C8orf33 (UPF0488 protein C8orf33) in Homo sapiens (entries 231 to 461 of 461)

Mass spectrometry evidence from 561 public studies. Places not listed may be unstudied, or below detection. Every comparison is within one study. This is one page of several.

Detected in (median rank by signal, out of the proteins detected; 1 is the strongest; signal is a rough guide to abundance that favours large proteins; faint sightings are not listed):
fibroblasts: #3900 of 7600 (1 study)
colorectal cancer organoids: #3600 of 6200 (1 study)
leukemic stem/progenitor cells: #4000 of 7800 (1 study)
valve interstitial cells: #4000 of 7600 (1 study)
NB4 cells: #3500 of 6000 (1 study)
KM12C cells: #3800 of 6800 (1 study)
iPSC-derived endothelial cells: #3800 of 6700 (1 study)
SK-MEL-2 cells: #3700 of 6600 (1 study)
microglia: #3900 of 7200 (1 study)
gingival fibroblasts (Homo sapiens with Human alphaherpesvirus 1): #3300 of 5200 (1 study)
low-grade serous ovarian carcinoma cell lines: #3400 of 5500 (1 study)
T47D cells: #3700 of 6400 (2 studies, 2900 to 4400)
Huh7 cells (Homo sapiens with Severe acute respiratory syndrome coronavirus 2): #4000 of 7600 (1 study)
HCT-15 cells: #3400 of 5400 (1 study)
SKOV3-IP1 cells: #3700 of 6300 (1 study)
H4 cells: #3300 of 5100 (1 study)
cerebral organoids: #3900 of 7200 (2 studies, 3800 to 4100)
T2 cells: #3200 of 4700 (1 study)
A549-hACE2 cells (Homo sapiens with Severe acute respiratory syndrome coronavirus 2): #3800 of 6700 (1 study)
brain endothelial cells: #4300 of 8500 (1 study)
luminal progenitor cells: #3600 of 5800 (1 study)
mesenchymal stem cells: #4000 of 7200 (2 studies, 3500 to 4400)
kidney endothelial cells: #4300 of 8500 (1 study)
aortic endothelial cells: #4400 of 8600 (1 study)
adrenal gland: #3700 of 6300 (1 study)
tumor pericytes: #3500 of 5600 (1 study)
LNCaP AI cells: #3900 of 6700 (1 study)
MelJuSo cells: #3400 of 5000 (2 studies, 2200 to 4500)
LNCaP cells: #4200 of 7800 (2 studies, 3000 to 5400)
fibroblasts (Homo sapiens with human cytomegalovirus): #3900 of 6600 (1 study)
A549-hACE2 cells: #3900 of 6700 (1 study)
LM3 cells: #3500 of 5300 (1 study)
tumor: #3800 of 6200 (1 study)
pancreatic neuroendocrine neoplasm: #4000 of 7000 (1 study)
A-498 cells: #4200 of 7400 (1 study)
TEX cells: #4000 of 6800 (1 study)
proximal tubular epithelial cells: #3900 of 6400 (1 study)
transplanted colon organoids: #4100 of 6700 (1 study)
NCI-H1568 cells: #4200 of 7200 (1 study)
VCaP cells: #3900 of 6300 (2 studies, 3300 to 4600)
renal proximal tubular epithelial cells: #4300 of 7500 (1 study)
CD34+ hematopoietic stem/progenitor cells: #4200 of 7000 (1 study)
pericytes (Homo sapiens with Human immunodeficiency virus 1 with Severe acute respiratory syndrome coronavirus 2): #4000 of 6500 (1 study)
neural progenitor cells: #4300 of 7500 (2 studies, 3700 to 5000)
TIG-3 cells: #4100 of 6700 (1 study)
lung endothelial cells: #4600 of 8500 (1 study)
skin organoid epidermis: #4200 of 7100 (1 study)
JeKo-1 cells: #3700 of 5500 (1 study)
stem cell-derived cerebral organoids: #3800 of 5600 (1 study)
pericytes (Homo sapiens with Severe acute respiratory syndrome coronavirus 2): #4100 of 6500 (1 study)
HaCaT cells (Homo sapiens with Human alphaherpesvirus 1): #3900 of 5800 (1 study)
cervical squamous cell carcinoma cells: #4000 of 6300 (1 study)
mammary xenograft tumor (Homo sapiens with Mus musculus): #4600 of 8100 (1 study)
ML-2 cells: #3900 of 5800 (1 study)
liver sinusoidal endothelial cells: #4200 of 6800 (1 study)
cancer cell lines: #4300 of 6900 (2 studies, 3800 to 4800)
Ewing sarcoma cells: #4400 of 7300 (1 study)
Hep3B2.1-7 cells: #4200 of 6600 (1 study)
renal proximal tubular epithelial cells (Homo sapiens with BK polyomavirus): #4500 of 7500 (1 study)
iPSC-derived neurons: #4700 of 8100 (3 studies, 2400 to 5600)
pancreas: #4100 of 6200 (1 study)
cultured cancer cells: #4800 of 8300 (1 study)
iPSC-derived cardiomyocytes: #4200 of 6200 (3 studies, 3800 to 4200)
HFFF-TERT fibroblasts (Homo sapiens with Human betaherpesvirus 5): #4700 of 7800 (1 study)
PSN1 cells: #5000 of 8900 (1 study)
Huh7 cells (Homo sapiens with SARS coronavirus): #4200 of 6500 (1 study)
mesangial cells: #4400 of 6800 (1 study)
patient-derived tumoroids: #4300 of 6600 (1 study)
NCI-H660 cells: #5300 of 9500 (1 study)
pericytes: #4400 of 6500 (1 study)
cancer-associated fibroblasts: #4400 of 6400 (1 study)
KYSE-270 cells: #5000 of 8300 (1 study)
NCI-H929 cells: #5100 of 8500 (1 study)
liver endothelial cells: #5100 of 8400 (1 study)
TT cells: #5000 of 8100 (1 study)
colon goblet cells: #4600 of 6800 (1 study)
iPSC-derived astrocytes (Homo sapiens with JC polyomavirus): #4800 of 7600 (1 study)
retinal pigment epithelium: #4700 of 7100 (1 study)
cardiac endothelial cells: #5100 of 8400 (1 study)
GAMG cells: #4800 of 7400 (1 study)
bone marrow mesenchymal stem cells: #4700 of 7100 (1 study)
iPSC-derived macrophages: #5500 of 9100 (1 study)
iPSC-derived cardiac cells: #4800 of 6800 (1 study)
RC-K8 cells: #5100 of 7800 (1 study)
osteosarcoma cells: #4900 of 7100 (1 study)
urothelial cells (Homo sapiens with BK polyomavirus): #5100 of 7500 (1 study)
urothelial cells: #5100 of 7500 (1 study)
1321N1 cells: #6100 of 11000 (1 study)
induced neurons: #5600 of 8700 (2 studies, 4800 to 6300)
medulloblastoma: #5500 of 8200 (1 study)
SU.86.86 cells: #5400 of 7900 (1 study)
medulloblastoma tumor: #5500 of 8300 (1 study)
blood outgrowth endothelial cells: #5800 of 8300 (1 study)
D283 Med cells: #6400 of 9600 (1 study)

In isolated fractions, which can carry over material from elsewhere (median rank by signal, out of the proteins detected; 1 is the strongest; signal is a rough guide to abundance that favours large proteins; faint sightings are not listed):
HEK293F cells, cytoplasm: #610 of 5700 (1 study)
HEK293T cells, microsomes: #730 of 5600 (1 study)
HEK293F cells, nucleus: #1100 of 5100 (1 study)

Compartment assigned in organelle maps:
nucleus: U2OS cells, NCI-H1568 cells, NCI-H1975 cells, NCI-H2009 cells, NCI-H727 cells, Flp-In 293 cells, HEK293 cells, THP-1 cells, CFBE41o- cells

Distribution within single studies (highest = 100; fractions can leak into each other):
thyroid cancer cells 100, haematopoietic and lymphoid cancer cell lines 80, autonomic ganglia cancer cell lines 77, kidney cancer cell lines 75, down to prostate cancer cell lines 36
HCC1419 cells 100, BT-20 cells 76, T47D cells 73, MCF7 cells 66, down to HCC38 cells 46
HCC1937 cells 100, BT-549 cells 62, MDA-MB-468 cells 61, HCC1599 cells 46, down to SUM185PE cells 31
RKO cells 100, HT-29 cells 60, induced pluripotent stem cells 47
KG-1a cells 100, KG-1 cells 98, MOLM-13 cells 89, U-937 cells 87, down to THP-1 cells 21
HEK293T cells 100, Jurkat cells 63, SK-N-AS cells 60, CAL-33 cells 48
HuH-1 cells 100, PH5CH hepatocytes 100, SNU-182 cells 92, Hep3B cells 76, down to SNU-387 cells 15
BLM cells 100, LPS141 cells 76, Jurkat cells 75, A431 cells 69, down to NCI-H1975 cells 33
HuH-1 cells 100, PH5CH cells 99, PH5CH-LTm cells 97, SNU-182 cells 92, down to SNU-387 cells 15
K562 cells 100, NOMO-1 cells 63, MOLM-16 cells 48
fractions of HEK293T cells: microsomes 100, whole 27, REEP5-positive ER membrane vesicles 26
fractions of HEK293T cells: microsomes 100, SEC61b-positive ER membrane vesicles 48, whole 22

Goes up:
primary B cells isolated from human peripheral blood and cultured; EBV infection (2 days) vs uninfected: 2.7x (n=3)
primary B cells isolated from human peripheral blood and cultured; EBV infection (4 days) vs uninfected: 2.8x (n=3)
primary B cells isolated from human peripheral blood and cultured; EBV infection (7 days) vs uninfected: 2.9x (n=3)
primary B cells isolated from human peripheral blood and cultured; EBV infection (14 days) vs uninfected: 2.5x (n=3)
primary B cells isolated from human peripheral blood and cultured; EBV infection (28 days) vs uninfected: 1.9x (n=3)
cultured human cells; FBL knockdown vs scrambled control, 48 h: 1.4x (n=3)
cultured human cells; FBL knockdown vs scrambled control, 96 h: 1.5x (n=3)
human Hep3B hepatoma cells with endogenous PNPLA3 (HiBiT-tagged); PNPLA3-I148M vs wild-type PNPLA3, both treated with oleic acid for 16 h: 1.4x (n=8)
human induced pluripotent stem cells 201B7 vs human dermal fibroblasts HDF1388 in culture; iPSC 201B7 vs parental dermal fibroblasts: 2.1x (n=3)
human iPSC-derived endothelial cells vs human induced pluripotent stem cells; iPSC-derived endothelial cells (day 21) vs undifferentiated iPSCs: 2.2x (n=3)
human K029A melanoma cells; chronic BRAF-inhibitor resistant vs parental, both DMSO-treated: 1.5x (n=3)
IL-2 expanded human MAIT cells isolated from blood and cultured; stimulation (anti-CD3/CD28, IL-12, IL-18, 18 h) vs IL-2 only: 2.2x (n=4)
human OV231 ovarian cancer cells; wheldone (1 µM, 24 h) vs DMSO: 1.7x (n=3)
human induced pluripotent stem cell-derived retinal pigment epithelium monolayers; 48 h after enzymatic dissociation vs undissociated monolayer: 1.5x (n=3)
human RPE1 cells arrested in G1 with palbociclib; enlarged cells vs contact-inhibited cells, both in palbociclib for 6 days: 1.3x (n=3)
chromatin fraction of human U2OS cells; H2O2 (60 min) vs untreated: 2.1x (n=4)
human WERI-RB1 retinoblastoma cells; etoposide-resistant WERI-ETOR vs parental WERI-RB1: 1.6x (n=5)

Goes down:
human A549 lung carcinoma cells; PRDX6 knockdown vs control siRNA, both with 4 Gy ionizing radiation: 2x (n=3)
human AC16 cardiomyocyte cell line cells; shRPL3 with RPL3L expression vs parental RPL3-expressing cells, both with doxycycline for 8 days: 1.6x (n=3)
brain organoids derived from human induced pluripotent stem cells; prototypic OROV BeAn infection vs mock: 7.4x (n=3)
human cerebral organoids derived from stem cells; day 70 vs day 0 of differentiation: 2x (n=4)
human cerebral organoids derived from stem cells; day 120 vs day 0 of differentiation: 2x (n=4)
human CHLA-25 Ewing sarcoma cells with doxycycline-inducible EWSR1-ERG shRNA; doxycycline-induced EWSR1-ERG knockdown vs untreated: 1.8x (n=3)
cultured human cancer cells carrying mutant p53 R273H; p62 knockdown vs control shRNA: 1.7x (n=2)
cultured human cancer cells carrying mutant p53 R273H; p53 and p62 double knockdown vs control shRNA: 1.9x (n=2)
human neural stem cells differentiated in culture for 14 days vs human neural stem cells in culture; 14 days of differentiation (PBS) vs undifferentiated: 1.8x (n=3)
embryoid bodies differentiated from human HS980 embryonic stem cells vs human HS980 embryonic stem cells; embryoid body differentiation vs undifferentiated stem cells: 1.4x (n=3)
human EW-3 Ewing sarcoma cells with doxycycline-inducible EWSR1-ERG shRNA; doxycycline-induced EWSR1-ERG knockdown vs untreated: 2.3x (n=3)
patient-derived GNS166 glioma stem cells cultured as adherent neural stem cell cultures; 5 µM FRB44 vs untreated: 1.8x (n=4)
patient-derived GNS166 glioma stem cells cultured as adherent neural stem cell cultures; 5 µM FRB56 vs untreated: 1.5x (n=4)
human GSC456 glioblastoma stem cells; YRDC knockdown vs control knockdown, both in high threonine medium: 1.3x (n=4)
human HEK293T cells; chronic heat stress 39 °C for 4 days vs 37 °C, wild type: 2x (n=3)
human HEK293T cells; chronic heat stress 39 °C for 4 days vs 37 °C, Hsp90α knockout: 2.7x (n=3)
human HEK293T cells; chronic heat stress 39 °C for 1 day vs 37 °C, Hsp90β knockout: 1.6x (n=3)
human HEK293T cells; chronic heat stress 39 °C for 4 days vs 37 °C, Hsp90β knockout: 2.9x (n=3)
CD34-positive hematopoietic stem cells from mobilized peripheral blood of healthy donors, expanded in vitro; 14 days on 3D PDMS scaffolds vs day 0: 1.8x (n=4)
human HL-60 acute myeloid leukemia cells; venetoclax-azacitidine resistant subline vs parental: 1.8x (n=4)
human hTERT RPE-1 retinal pigment epithelial cells; ionizing radiation-induced senescence vs proliferating cells: 2.4x (n=4)
NP-40-soluble fraction of human IMR90 lung fibroblasts; replicative senescent vs proliferative, both ATP-supplemented: 2.3x (n=4)
proliferative early-passage human IMR90 lung fibroblasts; serum starvation (0.01% FBS, 1 day) vs complete medium: 1.5x (n=3)
induced hepatocytes differentiated from human iPSCs in culture vs human induced pluripotent stem cells; induced hepatocytes vs iPSCs, both control: 1.7x (n=5)
human hiPSC-derived Ngn2-induced neurons vs human hiPSCs; Ngn2-induced neurons (18 days) vs hiPSCs: 2.9x (n=2)
H9 human embryonic stem cells differentiating into induced neurons by NGN2 induction; day 1 vs day 0 of neuronal differentiation: 1.5x (n=2)
H9 human embryonic stem cells differentiating into induced neurons by NGN2 induction; day 2 vs day 0 of neuronal differentiation: 1.8x (n=2)
H9 human embryonic stem cells differentiating into induced neurons by NGN2 induction; day 4 vs day 0 of neuronal differentiation: 1.8x (n=2)
H9 human embryonic stem cells differentiating into induced neurons by NGN2 induction; day 6 vs day 0 of neuronal differentiation: 2.2x (n=2); this study has 3 more such comparisons
human iPSC-derived cells carrying doxycycline-inducible NGN2, cultured feeder-free; day 7 of neuronal induction vs undifferentiated iPSCs: 3.5x (n=3)
human iPSC-derived cells carrying doxycycline-inducible NGN2, cultured feeder-free; day 14 of neuronal induction vs undifferentiated iPSCs: 2.5x (n=3)
human induced pluripotent stem cells differentiated into keratinocytes in culture; day 17 of differentiation vs day 0: 1.9x (n=5)
human KOLF2.1J iPSCs differentiated into neurons in culture; day 10 of neuronal differentiation vs undifferentiated iPSCs: 1.5x (n=5)
human iPSC-derived (KOLF2.1J) neurons differentiated for 21 days; H1N1 (MOI 5, 48 h) vs mock infection: 2.2x (n=3)
human iPSC-derived (KOLF2.1J) neurons differentiated for 21 days; H1N1 (MOI 5, 5 days) vs mock infection: 1.5x (n=3)
human Ff-I01 iPSCs differentiated into hepatocyte-like cells in 2D culture; day 21 of differentiation vs day 0 iPSCs: 2.2x (n=3)
human jejunal enteroids derived from adult stem cells; apical-out suspension culture vs Matrigel culture, both in differentiation medium for 6 days: 2.5x (n=4)
human LNCaP prostate cancer cells vs human RWPE-1 benign prostate epithelial cells; LNCaP prostate cancer cells vs benign RWPE-1 cells, both in MEM: 2.2x (n=3)
human LNCaP cells grown in charcoal-stripped serum medium; 10 nM R1881 vs ethanol vehicle: 2.1x (n=3)
human LUHMES cells differentiated towards neurons in culture; day 15 of differentiation vs day 0, wild type: 4.6x (n=3)
cytosolic fraction of human MB135 myoblasts with inducible PABPN1 Ala16; doxycycline-induced expanded PABPN1 (Ala16) vs vehicle: 3.5x (n=3)
human MDA-MB-231 breast cancer cells; palbociclib (7 days) vs DMSO, in serum-containing medium: 1.8x (n=2)
human MDA-MB-231 breast cancer cells; palbociclib (7 days) vs DMSO, serum-free medium for the last 24 h: 1.6x (n=3)
human MDA-MB-231 breast cancer cells vs human MCF-10A breast epithelial cells; MDA-MB-231 triple-negative breast cancer cells vs non-tumorigenic MCF-10A cells: 2x (n=9)
human MOLM-13 acute myeloid leukemia cells; 0.5 µM azacytidine vs untreated: 1.9x (n=4)
human N/TERT keratinocytes grown on fibronectin-coated dishes for 96 h; HPV8 E7 expression vs empty vector: quantified only in Empty vector (n=6)
pancreatic cells differentiated in vitro from human embryonic stem cell line HUES8; day 59 duct-like organoids vs day 13 pancreatic progenitors: 1.3x (n=3)
human PaTu-8902 pancreatic cancer cells; 5 uM brequinar (24 h) vs DMSO: 1.5x (n=3)
human PaTu-8902 pancreatic cancer cells; 500 nM brequinar (7 days) vs DMSO: 1.7x (n=3)
human PaTu-8902 pancreatic cancer cells; 5 uM brequinar (7 days) vs DMSO: 1.4x (n=3)
human ReNcell neural stem cells differentiated into neurons; day 8 vs day 0 of neuronal induction, 2D culture: 1.5x (n=2)
human ReNcell neural stem cells differentiated into neurons; day 18 vs day 0 of neuronal induction, 2D culture: 1.5x (n=2)
human ReNcell neural stem cells differentiated into neurons; day 8 vs day 0 of neuronal induction, 3D culture: 1.5x (n=2)
human ReNcell neural stem cells differentiated into neurons; day 18 vs day 0 of neuronal induction, 3D culture: 1.8x (n=2)
human SH-SY5Y neuroblastoma cells; differentiated vs undifferentiated, wild type: 1.8x (n=3)
human SH-SY5Y neuroblastoma cells; FT671 vs DMSO, undifferentiated: 1.5x (n=3)
human SH-SY5Y neuroblastoma cells; retinoic acid then retinoic acid plus TPA in 10% FBS for 6 days vs undifferentiated: 2.8x (n=3)
PMA-differentiated human THP-1 macrophages vs human THP-1 cells; PMA-differentiated M0 macrophages vs undifferentiated THP-1 monocytes: 1.7x (n=3)

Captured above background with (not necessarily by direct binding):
anti-GFP pull-downs from human ERCC1-deficient cells expressing GFP constructs; GFP-ERCC1 pull-down vs GFP alone, untreated: quantified only in ERCC1 WT (n=4)
tagged-bait pull-downs from human Flp-In T-REx 293 cells; ADAR1 p110 wild-type bait vs GFP control bait, interferon treated: 69x (n=3)
tagged-bait pull-downs from human Flp-In T-REx 293 cells; ADAR1 p150 wild-type bait vs GFP control bait, interferon treated: 51x (n=3)
anti-FLAG pull-downs from human HCT116 colon cancer cells; FLAG-MAPK1 pull-down vs empty vector pull-down: 2.8x (n=6)
anti-IGF2BP3 or control IgG immunoprecipitates from human HCT116 cells; anti-IGF2BP3 pull-down vs control IgG, DMSO vehicle: 35x (n=3)
anti-IGF2BP3 or control IgG immunoprecipitates from human HCT116 cells; anti-IGF2BP3 pull-down vs control IgG, tunicamycin: 62x (n=3)
anti-FLAG pull-downs from human HEK293 cells stably expressing FLAG-HA-tagged proteins; KAT6A wild-type pull-down vs GFP alone: quantified only in KAT6A wild-type (n=2)
streptavidin pull-downs of biotinylated proteins from human HEK293 cells; APEX2-CFTR WT pull-down vs non-transfected cells: quantified only in APEX2-CFTR WT (n=3)
anti-ADAR1 pull-downs from human Flp-In T-REx 293 cells vs anti-IgG pull-downs from human Flp-In T-REx 293 cells; anti-ADAR1 IP vs IgG IP: quantified only in ADAR1 IP (n=6)
endogenous immunopurifications from human HEK293A cells; YAP1 antibody IP in parental cells vs YAP1 antibody IP in YAP1 knockout cells: 3.3x (n=3)
pull-downs from the cytoplasmic fraction of DSP-crosslinked human HEK293-F cells; anti-CCT3 IP vs mock IgG IP, cytoplasmic fraction: quantified only in cytoplasm CCT3 (n=4)
GlcNAz click-chemistry pull-downs from human HEK293T cells; GlcNAz labeling vs no GlcNAz: 14x (n=3)
anti-GFP co-IPs from human HEK293T cells expressing eGFP-tagged proteins; P525L eGFP-FUS co-IP vs FLAG-eGFP control co-IP: quantified only in P525L FUS (n=3)
human 293T cells; organic solvent extraction of cross-linked nucleic acid-protein complexes vs total cell lysate: 5.1x (n=3)
Strep pull-downs from human HEK293T cells; Strep-Nsp8 (with Nsp7) pull-down vs mock-transfected control pull-down: quantified only in Strep-Nsp8 with Nsp7 (n=3)
anti-FLAG pull-downs from human HEK293T cells transfected with N-terminal Strep-Flag-tagged constructs; CEP70 CC1-2 fragment pull-down vs RAF1 control pull-down: 9.9x (n=6)
anti-FLAG pull-downs from human HEK293T cells; FLAG-SpCas9 EAAE mutant pull-down vs FLAG empty vector: quantified only in Cas9 EAAE (n=2)
anti-FLAG pull-downs from human HKE3 colon cancer cells; FLAG-MAPK1 pull-down vs empty vector pull-down: 3x (n=6)
immunoprecipitates from human JJN3 myeloma cells; anti-DCAF1 pull-down vs IgG pull-down, VPR08 (150)-treated cells: 2.1x (n=3)
His6-tagged bait pull-downs on m-IMAC columns from human MCF-7 cell lysate; His6-Max pull-down vs His6-GFP control pull-down: 5.3x (n=3, technical repeats)
anti-ARID1A co-immunoprecipitations from human UROtsa urothelial cells; ARID1A antibody pull-down vs IgG control: 9.5x (n=3)
streptavidin pull-downs of biotin-phenol-labeled proteins from human UW228 medulloblastoma cells expressing FRS2 fusions; FRS2-APEX2 pull-down vs FRS2-mNeonGreen no-APEX control, in serum-free medium: quantified only in APEX2 serum-free (n=3)

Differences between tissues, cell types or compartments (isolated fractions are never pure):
Homo sapiens A549 cells; late vs early endosomes, infected without amphotericin B: 1.7x lower (n=3)
Homo sapiens; blood outgrowth endothelial cells vs umbilical vein endothelial cells, both untreated: 2.1x lower (n=3)
Homo sapiens CD4+ T cells; membrane/organelle fraction vs cytosol, resting cells: 1.8x lower (n=3)
Homo sapiens; foreskin fibroblasts vs H9 embryonic stem cells: 1.4x higher (n=3)
Homo sapiens; foreskin fibroblasts vs HS980 embryonic stem cells: 1.3x lower (n=3)
Homo sapiens; HCT116 vs HCT15 cells, both with BSA vehicle: 1.5x higher (n=6)
Homo sapiens HEK293F cells; nuclear fraction vs cytoplasmic fraction: 1.7x lower (n=4)
human HEK293T cells expressing cleavable epitope-tagged REEP5; microsomes vs cell lysate: 3.5x higher (n=3)
human HEK293T cells expressing cleavable epitope-tagged SEC61b; microsomes vs cell lysate: 4.3x higher (n=3)
Homo sapiens; HepG2 cells vs PH5CH hepatocytes: 2.7x lower (n=3)
Homo sapiens; HUVECs vs iPSCs: 2.1x higher (n=3)
Homo sapiens; KURAMOCHI vs NIHOVCAR3 cells: 2.9x higher (n=6)
Homo sapiens; KURAMOCHI vs CAOV3 cells: 5.7x higher (n=6)
Homo sapiens; RKO cells vs iPSCs: 2.1x higher (n=3)

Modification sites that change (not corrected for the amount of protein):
K69 acetylation (Q9H7E9): human HAP1 cells; MS-275 (3 µM, 24 h) vs untreated: 1.4x higher (n=3)
K69 acetylation (Q9H7E9): human JJN3 multiple myeloma cells; KANSL2 knockout vs wild type: 1.4x lower (n=4)
K89 acetylation (Q9H7E9): human JJN3 multiple myeloma cells; KANSL2 knockout vs wild type: 1.4x lower (n=4)
S82 phosphorylation (Q9H7E9): human BL-2 Burkitt lymphoma cells; 30 min anti-IgM stimulation vs unstimulated, both with DMSO solvent: 2x higher (n=2)
T19 phosphorylation (Q9H7E9): human A549 cells; HBSS starvation (1 h) vs fed DMEM: 3.2x lower (n=6)
T19 phosphorylation (Q9H7E9): human cardiac myocytes (HCM) in culture; 10% serum (10 min) vs untreated: 4.5x lower (n=4)
T19 phosphorylation (Q9H7E9): human HCT116 cells; Salmonella infection (2 h) vs uninfected: 2x lower (n=3)
T19 phosphorylation (Q9H7E9): human Jurkat T cells; activation for 6 h vs unstimulated: 1.9x lower (n=3)
T19 phosphorylation (Q9H7E9): human SW-480 colorectal adenocarcinoma cells; LB-100 (4 µM, 12 h) vs untreated: 4.2x higher (n=4)
T19 phosphorylation (Q9H7E9): human U251 glioblastoma cells; 10 µM ALGERNON (72 h) vs untreated: 1.9x higher (n=4)